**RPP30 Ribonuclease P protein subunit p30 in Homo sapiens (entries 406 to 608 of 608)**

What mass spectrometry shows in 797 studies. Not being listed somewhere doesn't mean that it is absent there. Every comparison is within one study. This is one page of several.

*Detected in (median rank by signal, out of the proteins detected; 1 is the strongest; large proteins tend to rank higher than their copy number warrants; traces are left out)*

* Huh7 cells (Homo sapiens with SARS coronavirus) — #3400 of 6500 (1 study)
* BT-549 cells — #3600 of 7000 (3 studies, 1500 to 4500)
* A-498 cells — #3700 of 7400 (1 study)
* cultured adipocytes — #3300 of 6000 (1 study)
* astrocytes (Homo sapiens with Human immunodeficiency virus 1 with Severe acute respiratory syndrome coronavirus 2) — #3200 of 5600 (1 study)
* HMy2.C1R cells — #3800 of 7700 (1 study)
* CD8+ CAR-T cells — #3400 of 6400 (1 study)
* SW1990 cells — #3600 of 7000 (1 study)
* BT-20 cells — #3400 of 6000 (2 studies, 2300 to 4500)
* breast — #3500 of 6600 (2 studies, 2600 to 4500)
* vertebra bone marrow — #3200 of 5400 (1 study)
* CD4+CCR6+ T cells — #3100 of 5000 (1 study)
* iPSC-derived dopaminergic neurons — #4100 of 8800 (1 study)
* HepAD38 cells — #2900 of 4400 (1 study)
* OKF6/TERT1 cells — #2800 of 4100 (1 study)
* aortic smooth muscle cells — #3200 of 5300 (1 study)
* astrocytes — #3300 of 5600 (1 study)
* bone marrow mesenchymal stem cells — #3300 of 5500 (2 studies, 2200 to 4400)
* cortical organoids — #3300 of 5400 (2 studies, 3200 to 3400)
* colorectal tumor — #4000 of 8000 (2 studies, 3700 to 4400)
* PNT1A cells — #3300 of 5300 (1 study)
* iPSC-derived neuronal cells — #3900 of 7600 (1 study)
* pericytes — #3700 of 6500 (1 study)
* HK-2 cells (Homo sapiens with Severe acute respiratory syndrome coronavirus 2) — #3000 of 4300 (1 study)
* BT40 cells — #3100 of 4600 (1 study)
* granulosa cells — #3300 of 5200 (2 studies, 3000 to 3500)
* H460 cells — #3700 of 6500 (1 study)
* astrocytes (Homo sapiens with Severe acute respiratory syndrome coronavirus 2) — #3400 of 5600 (1 study)
* THP-1 macrophages (Homo sapiens with Vaccinia virus) — #3900 of 7200 (1 study)
* iPSC-derived macrophages — #4400 of 9100 (1 study)
* PEO1 cells — #3700 of 6300 (1 study)
* induced hepatocytes — #3600 of 5900 (1 study)
* transplanted colon organoids — #3800 of 6700 (1 study)
* WM239A cells — #4000 of 7200 (1 study)
* kidney tubulointerstitium — #3900 of 6800 (1 study)
* liver metastasis — #3900 of 7000 (1 study)
* pancreatic islets — #3600 of 5800 (2 studies, 3100 to 4000)
* fibroblasts (Homo sapiens with Murine respirovirus) — #4000 of 7300 (1 study)
* liver spheroids — #3600 of 5900 (1 study)
* colorectal adenoma — #3400 of 5200 (2 studies, 3300 to 3400)
* neurons — #3600 of 5800 (1 study)
* exocrine pancreas — #3900 of 6700 (1 study)
* HFFF-TERT fibroblasts (Homo sapiens with Human betaherpesvirus 5) — #4000 of 7000 (2 studies, 3100 to 4800)
* Huh7 cells (Homo sapiens with MERS coronavirus) — #3900 of 6900 (1 study)
* luminal progenitor cells — #3600 of 5800 (1 study)
* iPSC-derived astrocytes (Homo sapiens with JC polyomavirus) — #4200 of 7600 (1 study)
* NT2-D1 cells — #3400 of 5000 (1 study)
* double-positive cells — #3600 of 5800 (1 study)
* LGG275 astrocytoma cells — #3500 of 5300 (1 study)
* kidney tubular epithelial cells — #4600 of 9200 (1 study)
* testis — #3700 of 5700 (1 study)
* pericytes (Homo sapiens with Human immunodeficiency virus 1 with Severe acute respiratory syndrome coronavirus 2) — #3900 of 6500 (1 study)
* iPSC-derived neural cells — #4400 of 8300 (1 study)
* cultured breast cell line — #4100 of 6900 (1 study)
* valve interstitial cells — #4200 of 7600 (1 study)
* ML-2 cells — #3800 of 5800 (1 study)
* bronchial epithelial cells — #3600 of 5500 (1 study)
* pericytes (Homo sapiens with Severe acute respiratory syndrome coronavirus 2) — #4000 of 6500 (1 study)
* bronchial epithelial cells (Homo sapiens with Severe acute respiratory syndrome coronavirus 2) — #3600 of 5400 (1 study)
* osteosarcoma cells — #4200 of 7100 (1 study)
* bronchial epithelial cells (Homo sapiens with Severe acute respiratory syndrome-related coronavirus) — #3700 of 5400 (1 study)
* KM12L4a cells — #3800 of 5600 (1 study)
* SEM cells — #4600 of 8100 (1 study)
* KCNR cells — #4700 of 8700 (1 study)
* mesangial cells — #4300 of 6800 (1 study)
* KM12C cells — #4300 of 6800 (1 study)
* giant cell tumor of bone cells — #4400 of 7000 (1 study)
* vertebra — #4000 of 5700 (1 study)
* ovarian clear cell carcinoma cells — #4100 of 6100 (1 study)
* iPSC-derived retinal pigment epithelium — #4600 of 7600 (1 study)
* Mast97 cells — #4900 of 8700 (1 study)
* KM12SM cells — #4300 of 6700 (1 study)
* OCI-Ly1 cells — #4700 of 7900 (1 study)
* MAST109 cells — #5000 of 8700 (1 study)
* cholangiocytes — #4700 of 7500 (1 study)
* osteoblasts — #4600 of 7100 (1 study)
* proximal tubular epithelial cells — #4400 of 6400 (1 study)
* pancreatic neuroendocrine neoplasm — #4600 of 7000 (1 study)
* KBM-7 cells — #4900 of 7500 (1 study)
* colon goblet cells — #4700 of 6800 (1 study)
* RC-K8 cells — #5300 of 7800 (1 study)

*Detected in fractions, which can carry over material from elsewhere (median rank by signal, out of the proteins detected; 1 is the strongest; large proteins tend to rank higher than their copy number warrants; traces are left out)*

* iPSC-derived cardiac fibroblast matrix, decellularized extracellular matrix — #600 of 5700 (1 study)
* HEK293 cells, Sarkosyl-soluble fraction — #470 of 3300 (1 study)
* HCT116 cells, nucleus — #490 of 2300 (1 study)
* HEK293 cells, chromatin — #820 of 4500 (1 study)
* foreskin fibroblasts, nucleus — #880 of 4500 (1 study)
* HEK293F cells, nucleus — #990 of 5100 (1 study)
* U2OS cells, chromatin — #1000 of 4400 (2 studies, 910 to 1100)
* BEAS-2B cells, nucleus — #950 of 3600 (1 study)
* fibroblasts, nucleus (Homo sapiens with Murine respirovirus) — #1300 of 6600 (1 study)
* fibroblasts, nucleus — #1400 of 6600 (1 study)
* NGP cells, plasma membrane — #1400 of 5500 (1 study)
* IMR-90 cells, insoluble fraction — #1700 of 7300 (1 study)
* IMR-90 cells, soluble fraction — #1900 of 7100 (1 study)
* engineered vascular tissue, ECM-enriched extract (guanidine) — #2300 of 7800 (1 study)

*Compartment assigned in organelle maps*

* nucleus — U2OS cells, NCI-H1568 cells, NCI-H1975 cells, NCI-H2009 cells, NCI-H727 cells, Flp-In 293 cells, liver, HEK293 cells, SGBS adipocytes, SGBS preadipocytes, CFBE41o- cells
* high-density nucleosol, including ribosome — HCC827 cells, MCF7 cells, NCI-H322 cells, U251 cells

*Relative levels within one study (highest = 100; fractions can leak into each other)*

* RS4;11 cells 100, NB4 cells 88, MV4-11 cells 83, EOL-1 cells 82, down to ML-2 cells 29
* KYSE-270 cells 100, COR-L24 cells 93, SU.86.86 cells 85, TT cells 45
* HEK293T cells 100, Jurkat cells 76, SK-N-AS cells 55, CAL-33 cells 46
* HuH-1 cells 100, HuH-6 cells 75, HepG2 cells 64, PH5CH hepatocytes 63, down to SNU-387 cells 32
* Panc 10.05 cells 100, AsPC-1 cells 86, HPAC cells 77, MIA PaCa-2 cells 72, down to SW1990 cells 40
* HuH-1 cells 100, Huh-6 cells 74, HepG2 cells 64, PH5CH cells 62, down to SNU-387 cells 31
* fractions of HEK293T cells: microsomes 100, whole 62, REEP5-positive ER membrane vesicles 40
* fractions of MDA-MB-231 cells: small extracellular vesicles 100, blebbisomes 25, motile vesicles 24, large extracellular vesicles 22

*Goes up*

* EBV infection (4 days) vs uninfected, in primary B cells isolated from human peripheral blood and cultured: 1.5x (n=3)
* EBV infection (7 days) vs uninfected, in primary B cells isolated from human peripheral blood and cultured: 1.4x (n=3)
* colorectal cancer tumor vs adjacent normal tissue, in colon tissue from colorectal cancer patients: 1.7x (n=45)
* invasive carcinoma vs FOXJ1-negative epithelium, in laser-microdissected epithelial cells from human fallopian tube lesions and high-grade serous carcinoma: 2x (n=6)
* heat shock vs control, in crude chromatin fraction of human HEK293 cells: 2.9x (n=3)
* heat shock followed by recovery vs control, in crude chromatin fraction of human HEK293 cells: 3.1x (n=3)
* formalin fixation vs fresh-frozen, 120 min heat incubation, in human HEK293 cells: 5.8x (n=4)
* MG132 vs DMSO in cysteine-free medium, in human HEK293T cells: 2.1x (n=4)
* iPSC 201B7 vs parental dermal fibroblasts, in human induced pluripotent stem cells 201B7 vs human dermal fibroblasts HDF1388 in culture: 3x (n=3)
* hepatocellular carcinoma tumor vs adjacent non-tumor tissue, in liver tissue from patients with hepatocellular carcinoma: 2.4x (n=124)
* lymphocyte-rich hepatocellular carcinoma vs adjacent normal tissue, in formalin-fixed paraffin-embedded liver tissue from patients with hepatocellular carcinoma: 2.4x (n=13)
* stimulation (anti-CD3/CD28, IL-12, IL-18, 18 h) vs IL-2 only, in IL-2 expanded human MAIT cells isolated from blood and cultured: 1.5x (n=4)
* doxycycline-induced EWSR1-FLI1 knockdown vs untreated, in human MHH-ES-1 Ewing sarcoma cells with doxycycline-inducible EWSR1-FLI1 shRNA: 2.2x (n=3)
* 100 nM crenolanib vs DMSO control, in extracellular vesicles secreted by human MOLM-14 acute myeloid leukemia cells: 1.5x (n=3)
* 10 nM crenolanib plus 50 nM HPI-1 vs DMSO control, in extracellular vesicles secreted by human MOLM-14 acute myeloid leukemia cells: 1.5x (n=3)
* heterozygous USP7 knockout vs wild type, differentiated, in human SH-SY5Y neuroblastoma cells: 1.6x (n=3)

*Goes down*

* day 70 vs day 0 of differentiation, in human cerebral organoids derived from stem cells: 1.4x (n=4)
* day 120 vs day 0 of differentiation, in human cerebral organoids derived from stem cells: 1.5x (n=4)
* cortical organoids (IDMA medium) vs undifferentiated iPSCs, in 10-week cortical organoids differentiated from human induced pluripotent stem cells vs human induced pluripotent stem cells (UCLiOO017-A-1 line): 3.4x (n=3)
* cortical organoids (BrainPhys medium) vs undifferentiated iPSCs, in 10-week cortical organoids differentiated from human induced pluripotent stem cells vs human induced pluripotent stem cells (UCLiOO017-A-1 line): 3.7x (n=3)
* STM METTL3 inhibitor vs DMSO, in cultured human cells: 1.4x (n=4)
* 14 days of differentiation (PBS) vs undifferentiated, in human neural stem cells differentiated in culture for 14 days vs human neural stem cells in culture: 1.6x (n=3)
* HSV-1 infection 36 h vs 0 h, in human gingival fibroblasts cultured in vitro: 1.7x (n=3)
* day 11 vs day 7 of culture, in human hematopoietic stem cells cultured ex vivo: 2.3x (n=4)
* sodium butyrate (0.5 mM, 5 days) vs undifferentiated, in human HL-60 clone 15 cells: 2.3x (n=4)
* induced hepatocytes vs iPSCs, both control, in induced hepatocytes differentiated from human iPSCs in culture vs human induced pluripotent stem cells: 2.2x (n=5)
* Ngn2-induced neurons (18 days) vs hiPSCs, in human hiPSC-derived Ngn2-induced neurons vs human hiPSCs: 2.3x (n=2)
* day 8 vs day 0 of neuronal differentiation, in H9 human embryonic stem cells differentiating into induced neurons by NGN2 induction: 1.4x (n=2)
* day 10 vs day 0 of neuronal differentiation, in H9 human embryonic stem cells differentiating into induced neurons by NGN2 induction: 1.5x (n=2)
* day 14 of neuronal induction vs undifferentiated iPSCs, in human iPSC-derived cells carrying doxycycline-inducible NGN2, cultured feeder-free: 1.7x (n=3)
* day 60 vs day 5 of maturation, wild type, in human iPSC-derived cardiomyocytes: 3.2x (n=3)
* day 60 vs day 5 of maturation, cTnC D65A mutant, in human iPSC-derived cardiomyocytes: 13x (n=3)
* day 17 of differentiation vs day 0, in human induced pluripotent stem cells differentiated into keratinocytes in culture: 2x (n=5)
* day 21 of neuronal differentiation vs undifferentiated iPSCs, in human KOLF2.1J iPSCs differentiated into neurons in culture: 1.7x (n=5)
* day 28 of neuronal differentiation vs undifferentiated iPSCs, in human KOLF2.1J iPSCs differentiated into neurons in culture: 2.2x (n=5)
* day 4 of differentiation vs day 0 iPSCs, in human Ff-I01 iPSCs differentiated into hepatocyte-like cells in 2D culture: 1.3x (n=2)
* day 9 of differentiation vs day 0 iPSCs, in human Ff-I01 iPSCs differentiated into hepatocyte-like cells in 2D culture: 1.4x (n=3)
* day 11 of differentiation vs day 0 iPSCs, in human Ff-I01 iPSCs differentiated into hepatocyte-like cells in 2D culture: 1.6x (n=3)
* day 13 of differentiation vs day 0 iPSCs, in human Ff-I01 iPSCs differentiated into hepatocyte-like cells in 2D culture: 1.8x (n=3); this study has 2 more such comparisons
* MALAT1 knockdown vs negative control, in human LM3 hepatocellular carcinoma cells: 1.5x (n=3)
* day 15 of differentiation vs day 0, wild type, in human LUHMES cells differentiated towards neurons in culture: 2.2x (n=3)
* 3T3-L1A-derived extracellular vesicles (2 µg/ml, 48 h) vs untreated, in human MCF-7 breast cancer cells: 1.8x (n=9)
* palbociclib (7 days) vs DMSO, in serum-containing medium, in human MDA-MB-231 breast cancer cells: 1.7x (n=2)
* palbociclib (7 days) vs DMSO, serum-free medium for the last 24 h, in human MDA-MB-231 breast cancer cells: 1.5x (n=3)
* PC3 prostate cancer cells vs benign RWPE-1 cells, both in MEM, in human PC3 prostate cancer cells vs human RWPE-1 benign prostate epithelial cells: 1.9x (n=3)
* day 8 vs day 0 of neuronal induction, 2D culture, in human ReNcell neural stem cells differentiated into neurons: 2x (n=2)
* day 18 vs day 0 of neuronal induction, 2D culture, in human ReNcell neural stem cells differentiated into neurons: 2.1x (n=2)
* day 3 vs day 0 of neuronal induction, 3D culture, in human ReNcell neural stem cells differentiated into neurons: 1.4x (n=2)
* day 8 vs day 0 of neuronal induction, 3D culture, in human ReNcell neural stem cells differentiated into neurons: 1.6x (n=2)
* day 18 vs day 0 of neuronal induction, 3D culture, in human ReNcell neural stem cells differentiated into neurons: 1.7x (n=2)
* retinoic acid (7 days) vs vehicle, in human SH-SY5Y neuroblastoma cells: 1.5x (n=3)
* differentiated vs undifferentiated, wild type, in human SH-SY5Y neuroblastoma cells: 1.6x (n=3)

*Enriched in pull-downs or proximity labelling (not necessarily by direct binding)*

* p62 pull-down vs IgG control, untreated cells, in anti-p62 immunoprecipitates from human A549 cells vs IgG control immunoprecipitates from human A549 cells: 5.6x (n=4)
* StcE E447D pull-down vs unenriched lysate, in StcE E447D mucin pull-downs from human Capan-2 pancreatic cancer cell lysate vs human Capan-2 pancreatic cancer cell lysate: 16x (n=3)
* AMP-Rlig1 pull-down vs bead control, menadione-treated cells, in pull-downs with recombinant AMP-Rlig1 from lysates of human HEK293 Rlig1-knockout cells vs pull-downs with beads alone from lysates of human HEK293 Rlig1-knockout cells: 5.7x (n=3)
* GlcNAz labeling vs no GlcNAz, in GlcNAz click-chemistry pull-downs from human HEK293T cells: 6.4x (n=3)
* H1.2 pull-down vs empty beads, in Strep-Tactin pull-downs from human HEK293T cell lysate: 33x (n=3)
* HA-NS1 (F103/M106, G184) pull-down vs untransfected control, in anti-HA pull-downs from human HEK293T cells: quantified only in NS1 FM/G (n=4)
* full-length HA-NS1 (PR8, S103/I106, G184) pull-down vs untransfected control, in anti-HA pull-downs from human HEK293T cells: quantified only in NS1 R/SI/G (n=4)
* Af1521 beads vs empty beads, with wild-type PARP14 expressed, in Af1521 macrodomain pull-downs from human HEK293T cells expressing YFP-PARP14 vs empty control-bead pull-downs from human HEK293T cells expressing YFP-PARP14: 2.6x (n=5, technical repeats)
* Af1521 beads vs empty beads, with macrodomain 1 mutant PARP14 expressed, in Af1521 macrodomain pull-downs from human HEK293T cells expressing YFP-PARP14 vs empty control-bead pull-downs from human HEK293T cells expressing YFP-PARP14: 2.3x (n=5, technical repeats)
* CEP70 CC1-2 fragment pull-down vs RAF1 control pull-down, in anti-FLAG pull-downs from human HEK293T cells transfected with N-terminal Strep-Flag-tagged constructs: 4.1x (n=6)
* RPL28-9xFLAG pull-down vs parental HEK293T pull-down, in anti-FLAG pull-downs from human HEK293T cells: 2.8x (n=4)
* Flag-YTHDC1 pull-down vs empty vector pull-down, in anti-FLAG pull-downs from human HEK293T cells: 3.9x (n=3)
* cZNF292 circRNA probe pull-down vs control probe pull-down, in 2'O-Me RNA antisense affinity purifications from human umbilical vein endothelial cells (HUVEC) lysates: 2.9x (n=8)
* StcE E447D pull-down vs unenriched lysate, in StcE E447D mucin pull-downs from human K562 leukemia cell lysate vs human K562 leukemia cell lysate: 27x (n=3)
* STAT1-TurboID vs TurboID-GFP, no IFN-α2, in streptavidin pull-downs of biotinylated proteins from human MRC-5/hTERT lung fibroblasts expressing TurboID fusions: quantified only in STAT1 0 min (n=3)
* HA-FLAG-CCNF pull-down vs HA-FLAG-TBC1D7 pull-down, in anti-HA pull-downs from human SH-SY5Y cells stably expressing HA-FLAG-tagged proteins: 4.7x (n=3)
* StcE E447D pull-down vs unenriched lysate, in StcE E447D mucin pull-downs from human SK-BR-3 breast cancer cell lysate vs human SK-BR-3 breast cancer cell lysate: 10x (n=3)

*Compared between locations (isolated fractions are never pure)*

* nucleus vs cytosol, resting cells, in Homo sapiens CD4+ T cells: 1.9x higher (n=3)
* nuclear vs cytoplasmic fraction, mock-infected, in Homo sapiens foreskin fibroblasts: 6.8x higher (n=3)
* nuclear fraction vs cytoplasmic fraction, in Homo sapiens HEK293F cells: 2.7x higher (n=4)
* microsomes vs cell lysate, in human HEK293T cells expressing cleavable epitope-tagged REEP5: 1.5x higher (n=3)
* microsomes vs cell lysate, in human HEK293T cells expressing cleavable epitope-tagged SEC61b: 1.9x higher (n=3)
* hepatic stellate cells vs hepatocytes, in Homo sapiens: 3.5x higher (n=3)
* Huh-7 Lunet hepatoma cells vs HEK293 cells, in Homo sapiens: 2x lower (n=4)
* CD44-negative GLAST-negative oligodendrocyte-like cells vs CD44-positive GLAST-positive astrocyte-like cells, in sorted cells of the IDH1-mutant astrocytoma-derived line LGG275 after growth factor withdrawal: 1.6x higher (n=3)
* MoVes vs small EVs, in extracellular vesicles from human MDA-MB-231 breast cancer cells: 4x lower (n=3)

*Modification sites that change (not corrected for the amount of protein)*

* K262 acetylation (P78346): HDAC3 knockout with catalytically inactive HDAC3 vs wild type, in human HAP1 cells: 1.4x higher (n=3)
* S251 phosphorylation (P78346): 30 min anti-IgM stimulation vs unstimulated, both with DMSO solvent, in human BL-2 Burkitt lymphoma cells: 5.6x higher (n=2)
* S251 phosphorylation (P78346): 10% serum (10 min) vs untreated, in human HepG2 cells: 1.5x higher (n=4)
* S251 phosphorylation (P78346): cardiac progenitor cell EVs (30 min) vs PBS, in human HMEC-1 microvascular endothelial cells: 1.7x higher (n=3)
* S251 phosphorylation (P78346): activation for 15 min vs unstimulated, in human Jurkat T cells: 4.8x higher (n=3)
* S251 phosphorylation (P78346): activation for 6 h vs unstimulated, in human Jurkat T cells: 5.1x higher (n=3)
* S251 phosphorylation (P78346): activation for 18 h vs unstimulated, in human Jurkat T cells: 4.8x higher (n=3)
* S251 phosphorylation (P78346): 500 nM HSND80 (4 h) vs DMSO, in human MDA-MB-231 breast cancer cells: 1.9x lower (n=4)
* S251 phosphorylation (P78346): 18 nM carfilzomib (24 h) vs DMSO, in human MM.1S multiple myeloma cells: 3.6x higher (n=3)
* S251 phosphorylation (P78346): USP7 inhibitor (2 h) vs untreated, in human retinal pigment epithelial cells: 1.6x lower (n=3)
* S251 phosphorylation (P78346): USP7 inhibitor (4 h) vs untreated, in human retinal pigment epithelial cells: 1.4x lower (n=2)
* S251 phosphorylation (P78346): okadaic acid vs untreated, in human retinal pigment epithelial cells: 1.4x higher (n=3)
* S251 phosphorylation (P78346): BDNF for 45 min vs unstimulated, in human SH-SY5Y neuroblastoma cells stably expressing TrkB: 2.7x higher (n=3)
* S251 phosphorylation (P78346): trametinib pretreatment vs no inhibitor, both stimulated with BDNF for 45 min, in human SH-SY5Y neuroblastoma cells stably expressing TrkB: 2.9x lower (n=3)
* S251 phosphorylation (P78346): trametinib plus gefitinib pretreatment vs no inhibitor, both stimulated with BDNF for 45 min, in human SH-SY5Y neuroblastoma cells stably expressing TrkB: 3.7x lower (n=3)
* S251 phosphorylation (P78346): SCF (8 min) vs untreated, in human skin-derived mast cells cultured from skin: 2.5x higher (n=3)
* S251 phosphorylation (P78346): SCF (30 min) vs untreated, in human skin-derived mast cells cultured from skin: 3.3x higher (n=3)
* S251 phosphorylation (P78346): SCF (8 min) vs untreated, in human skin-derived mast cells cultured from foreskin tissue: 2.5x higher (n=3)
* S251 phosphorylation (P78346): SCF (30 min) vs untreated, in human skin-derived mast cells cultured from foreskin tissue: 3.3x higher (n=3)
* S251 phosphorylation (P78346): MRTX1257 (24 h) vs DMSO, in human SW837 colorectal cancer cells: 1.5x lower (n=4)